**LOC100813160 (3-hydroxyisobutyryl-CoA hydrolase) in Glycine max**

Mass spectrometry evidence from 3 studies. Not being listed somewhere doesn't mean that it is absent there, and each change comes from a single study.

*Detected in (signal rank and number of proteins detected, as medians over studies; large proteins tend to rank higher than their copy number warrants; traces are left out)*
• root: #1600 of 5500 (1 study)
• alternative protein food: #1700 of 4300 (1 study)
• leaf: #3200 of 7200 (1 study)